## ndufb7 NADH dehydrogenase [ubiquinone] 1 beta subcomplex subunit 7, Danio rerio

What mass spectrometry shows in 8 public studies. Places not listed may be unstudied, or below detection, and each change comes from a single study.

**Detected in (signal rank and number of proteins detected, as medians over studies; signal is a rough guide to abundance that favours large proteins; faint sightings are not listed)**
- ventricle — #410 of 5000 (1 study)
- atrium — #450 of 5300 (1 study)
- heart atrium — #270 of 830 (1 study)
- embryo — #1100 of 3800 (1 study)
- endothelial cells — #1100 of 2000 (1 study)
- liver — #2000 of 5200 (1 study)
- sperm — #2300 of 4700 (1 study)
- larval trunk — #3000 of 5700 (1 study)

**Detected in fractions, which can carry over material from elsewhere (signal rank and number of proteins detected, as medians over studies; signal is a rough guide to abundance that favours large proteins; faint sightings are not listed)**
- skeletal muscle, mitochondria — #220 of 1100 (1 study)